Actin-related protein 2/3 complex subunit 5 (arpc5lb), Danio rerio

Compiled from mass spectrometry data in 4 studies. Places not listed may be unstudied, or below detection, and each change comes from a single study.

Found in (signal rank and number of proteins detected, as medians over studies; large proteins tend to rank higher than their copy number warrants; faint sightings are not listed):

• ventricle: #3000 of 5000 (1 study)
• larval trunk: #3400 of 5700 (1 study)
• PAC2 cells: #3800 of 6400 (1 study)
• atrium: #3500 of 5300 (1 study)
• embryo: #4800 of 7700 (1 study)